**ARM repeat superfamily protein (KETCH1) in Arabidopsis thaliana**

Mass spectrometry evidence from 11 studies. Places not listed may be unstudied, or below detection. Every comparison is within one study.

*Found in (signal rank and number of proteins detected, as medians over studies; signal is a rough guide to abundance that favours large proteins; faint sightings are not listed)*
mature pollen | #660 of 3700 (1 study)
leaf | #800 of 1700 (5 studies, 540 to 1100)
seed | #2000 of 7800 (1 study)

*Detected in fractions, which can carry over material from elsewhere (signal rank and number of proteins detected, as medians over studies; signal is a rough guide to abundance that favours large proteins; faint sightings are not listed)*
cell suspension culture, soluble fraction | #930 of 6000 (1 study)
seed, polysomes | #900 of 5300 (1 study)
seed, monosomes | #1000 of 6300 (1 study)

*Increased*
iron deficiency vs control [rosette leaves of hydroponically grown Arabidopsis thaliana Col-0 plants]: 1.5x (n=4)
simultaneous copper and iron deficiency vs control [rosette leaves of hydroponically grown Arabidopsis thaliana Col-0 plants]: 1.6x (n=4)
26 h vs 6 h after imbibition [seeds of Arabidopsis thaliana Col-0]: 3.2x (n=3)
imbibed (48 h) vs freshly harvested seeds, polysomal fraction [seeds of Arabidopsis thaliana accession Col-0]: 3.4x (n=3)

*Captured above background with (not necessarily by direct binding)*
AtMC3-GFP pull-down vs wild-type (no GFP) pull-down, both well-watered [anti-GFP pull-downs from 3-week-old Arabidopsis thaliana plants]: 5.7x (n=4)
AtMC3-GFP pull-down vs wild-type (no GFP) pull-down, both after water withdrawal for 5 days [anti-GFP pull-downs from 3-week-old Arabidopsis thaliana plants]: 13x (n=4)